**Aminoadipic acid**

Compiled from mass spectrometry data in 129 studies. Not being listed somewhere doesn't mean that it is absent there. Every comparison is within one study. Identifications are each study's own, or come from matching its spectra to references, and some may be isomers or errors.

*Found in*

- blood serum (Homo sapiens); 14 studies
- blood serum (Mus musculus); 9 studies
- blood plasma (Homo sapiens); 8 studies
- liver (Mus musculus); 6 studies
- urine (Homo sapiens); 5 studies
- feces (Homo sapiens); 4 studies
- cultured cells (Saccharomyces cerevisiae); 4 studies
- cecal contents (Mus musculus); 3 studies
- blood plasma (Mus musculus); 3 studies
- cultured cells (Escherichia coli); 2 studies
- saliva (Homo sapiens); 2 studies
- left ventricle (Homo sapiens); 2 studies
- U2OS cells (Homo sapiens); 2 studies
- blood (Homo sapiens); 2 studies
- embryo (Hordeum vulgare); 2 studies
- skeletal muscle (Mus musculus); 2 studies
- soleus muscle (Mus musculus); 2 studies
- kidney (Mus musculus); 2 studies
- urine (Mus musculus); 2 studies
- heart (Mus musculus); 2 studies
- feces (Mus musculus); 2 studies
- lung (Mus musculus); 2 studies
- retina (Mus musculus); 2 studies
- frontal cortex (Mus musculus); 2 studies
- seedling (Arabidopsis thaliana); 1 study
- skeletal muscle (Bos taurus); 1 study
- L1 larva (Caenorhabditis elegans); 1 study
- blood plasma (Capra hircus); 1 study
- larva (Danio rerio); 1 study
- head (Drosophila melanogaster); 1 study
- prostate (Homo sapiens); 1 study
- cord blood plasma (Homo sapiens); 1 study
- 8988T cells (Homo sapiens); 1 study
- red blood cells (Homo sapiens); 1 study
- CAR T cells (Homo sapiens); 1 study
- xenograft tumor (Homo sapiens with Mus musculus); 1 study
- HK-2 cells (Homo sapiens); 1 study
- 786-O cells (Homo sapiens); 1 study
- 786-M1A cells (Homo sapiens); 1 study
- 786-M2A cells (Homo sapiens); 1 study
- HOG cells (Homo sapiens); 1 study
- midbrain organoids (Homo sapiens); 1 study
- neutrophils (Homo sapiens); 1 study
- BIN-67 cells (Homo sapiens); 1 study
- right ventricle (Homo sapiens); 1 study
- colorectal cancer cells (Homo sapiens); 1 study
- rectal tumor (Homo sapiens); 1 study
- KURAMOCHI cells (Homo sapiens); 1 study
- liver (Homo sapiens); 1 study
- primary tumor (Homo sapiens); 1 study
- metastatic tumor (Homo sapiens); 1 study
- pulmonary artery smooth muscle cells (Homo sapiens); 1 study
- MIA PaCa-2 cells (Homo sapiens); 1 study
- HEK293T cells (Homo sapiens); 1 study
- clear cell renal cell carcinoma (Homo sapiens); 1 study
- kidney (Homo sapiens); 1 study
- MDA-MB-231 cells (Homo sapiens); 1 study
- glioma stem cells (Homo sapiens); 1 study
- bone marrow (Mus musculus); 1 study
- tumor interstitial fluid (Mus musculus); 1 study
- anterior cortex (Mus musculus); 1 study
- stress erythroid progenitors (Mus musculus); 1 study
- hematopoietic stem and progenitor cells (Mus musculus); 1 study
- tumor-infiltrating neutrophils (Mus musculus); 1 study
- intestinal epithelial cells (Mus musculus); 1 study
- heart ventricle (Mus musculus); 1 study
- subcutaneous adipose tissue (Mus musculus); 1 study
- CD8+ T cells (Mus musculus); 1 study
- cecal contents (Mus musculus with Eggerthella lenta); 1 study
- large intestine contents (Mus musculus); 1 study
- large intestine contents (Mus musculus with Eggerthella lenta); 1 study
- small intestine contents (Mus musculus); 1 study
- small intestine contents (Mus musculus with Eggerthella lenta); 1 study
- HY19636 cells (Mus musculus); 1 study
- cortex (Mus musculus); 1 study
- hippocampus (Mus musculus); 1 study
- colon (Mus musculus); 1 study
- cerebral cortex (Mus musculus); 1 study
- extensor digitorum longus muscle (Mus musculus); 1 study
- MPNST cell lines (Mus musculus); 1 study
- astrocytes (Mus musculus); 1 study
- infected red blood cells (Plasmodium falciparum with Homo sapiens); 1 study
- liver (Rattus norvegicus); 1 study
- lung (Rattus norvegicus); 1 study
- cultured cells (Toxoplasma gondii); 1 study

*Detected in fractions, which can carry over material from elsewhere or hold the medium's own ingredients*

- egg, polar extract (Apis mellifera); 1 study
- cardiac fibroblasts, culture medium (Homo sapiens); 1 study
- heart interstitial fluid, interstitial fluid (Mus musculus); 1 study
- kidney interstitial fluid, interstitial fluid (Mus musculus); 1 study
- liver interstitial fluid, interstitial fluid (Mus musculus); 1 study
- lung interstitial fluid, interstitial fluid (Mus musculus); 1 study
- culture medium (Mus musculus); 1 study

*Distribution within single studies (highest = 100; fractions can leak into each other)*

- Mus musculus: liver 100, kidney 31, lung 28, heart 4
- Mus musculus: liver interstitial fluid interstitial fluid 100, kidney interstitial fluid interstitial fluid 55, lung interstitial fluid interstitial fluid 30, heart interstitial fluid interstitial fluid 11

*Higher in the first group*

- plasma of young adult volunteers; immediately after 90-minute run vs before run: 1.6x (n=19)
- serum of adult mice; chronic 10% CCl4 vs olive oil control: 2x (n=6)
- serum of adult male mice; 24 h fasted vs fed, both saline-treated: 1.6x (n=4)
- colon tissue of adult Acod1-/- C57BL/6 mice; Citrobacter rodentium infection vs untreated, in Acod1-/- mice: 2.6x (n=5)
- SAM1 SAM2 double-knockout Saccharomyces cerevisiae cells (CEN.PK); 2 h after SAM withdrawal vs 0 h: 2x (n=3)
- SAM1 SAM2 double-knockout Saccharomyces cerevisiae cells (CEN.PK); 4 h after SAM withdrawal vs 0 h: 3.6x (n=3)
- SAM1 SAM2 double-knockout Saccharomyces cerevisiae cells (CEN.PK); 6 h after SAM withdrawal vs 0 h: 3.6x (n=3)
- embryos dissected from seeds of malting barley breeding line HOR 4710; maternal drought vs control conditions, dry seeds: 2.9x (n=3)
- heart tissue of mice; CHCHD10 S55L mutant vs wild type at 125 days: 5.1x (n=6)
- heart tissue of mice; CHCHD10 S55L mutant vs wild type at 225 days: 4.7x (n=5)
- intestinal epithelial cells from the proximal small intestine of adult Dars2 fl/fl mice; Dars2 knockout vs control, both Dars2 fl/fl mice given tamoxifen: 4.3x (n=8)
- whole 7-day-old zebrafish larvae; ndufs2-/- vs wild type: 3.9x (n=3)
- liver of adult male C57BL/6J mice; CDAHFD for 1 week vs standard chow diet: 7.1x (n=6)
- liver of mice; chronic 1% CCl4 vs olive oil control: 2.7x (n=6)
- liver of mice; chronic 5% CCl4 vs olive oil control: 3.6x (n=6)
- liver of mice; chronic 10% CCl4 vs olive oil control: 3.7x (n=6)
- liver of mice; acute 1% CCl4 vs olive oil control: 7.7x (n=6)
- liver of mice; acute 5% CCl4 vs olive oil control: 3.9x (n=6)
- human MiaPaCa-2 pancreatic cancer cells; adaptation to 25 uM cystine for 4 weeks vs control: 4.1x (n=3)
- FACS-sorted prominin-1-positive proximal tubule cells from kidneys of newborn (P0) mice; rapamycin vs untreated, in Tsc1 knockout: 2.4x (n=3)
- 12-day-old Arabidopsis thaliana Col-0 seedlings; acc1-5 mutant vs wild type: 2.3x (n=7)

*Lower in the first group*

- anterior cortex of male mice; Ndufs4 knockout vs wild type: 2.5x (n=18)
- human BIN-67 ovarian cancer cells; glutamine deprivation (24 h) vs untreated: 2.2x (n=4)
- serum of adult male mice fed standard chow and fasted for 4 h; SLC25A48 knockout vs control: 1.8x (n=8)
- cecal contents of C57BL/6J mice; vancomycin vs placebo, both on high-fat diet: 2.9x (n=4)
- met6 knockout Saccharomyces cerevisiae CEN.PK cells; 2 h methionine removal vs 0 h (methionine-supplemented): 8.1x (n=3)
- met6 knockout Saccharomyces cerevisiae CEN.PK cells; 4 h methionine removal vs 0 h (methionine-supplemented): 9.3x (n=3)
- met6 knockout Saccharomyces cerevisiae CEN.PK cells; 15 h methionine removal vs 0 h (methionine-supplemented): 25x (n=3)
- stool of healthy adult volunteers; exclusive enteral nutrition diet vs omnivore diet: 1.7x (n=10)
- human HCT-116 colorectal cancer cells, aqueous-phase metabolite extract; anoxia (0.1% O2) vs normoxia (21% O2): 3.9x (n=10)
- human HEK293 cells; TRAP1 knockout vs wild type, both DMSO-treated: 2x (n=3)
- human HOG oligodendroglioma cells expressing empty vector; BAY 2402234 vs DMSO, in empty-vector cells: 2.3x (n=8)
- human HOG oligodendroglioma cells expressing IDH1 R132H vs human HOG oligodendroglioma cells expressing empty vector; IDH1 R132H vs empty vector, both with DMSO: 2x (n=8)
- HY19636 mouse pancreatic ductal adenocarcinoma cells; DON vs untreated: 1.8x (n=3)
- HY19636 mouse pancreatic ductal adenocarcinoma cells; DRP-104 vs untreated: 2.3x (n=3)
- liver of male P45-50 mice after overnight fasting; Ndufs4 knockout vs wild type: 3.2x (n=19)
- shoots of Arabidopsis thaliana accession Col-0; nitrogen deficiency vs nitrogen sufficient, both well watered: 1.7x (n=6)
- shoots of Arabidopsis thaliana accession Col-0; combined drought and nitrogen deficiency vs well watered nitrogen sufficient: 1.6x (n=8)
- white quadriceps muscle of male mice aged 45-50 days; Ndufs4 knockout vs wild type: 2.5x (n=19)
- soleus muscle of male mice aged 45-50 days after overnight fasting; Ndufs4 knockout vs wild type: 2.4x (n=18)
- urine of fasted male mice; Ndufs4 knockout vs wild type: 1.7x (n=25)

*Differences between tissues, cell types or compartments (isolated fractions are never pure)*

- Mus musculus; kidney vs heart: 5.2x higher (n=8)
- Mus musculus interstitial fluid; kidney vs heart interstitial fluid: 3.9x higher (n=8)
- Mus musculus; liver vs heart: 14x higher (n=8)
- Mus musculus interstitial fluid; liver vs heart interstitial fluid: 5.7x higher (n=8)
- Mus musculus; lung vs heart: 6.5x higher (n=7)
- Mus musculus interstitial fluid; lung vs heart interstitial fluid: 3.8x higher (n=8)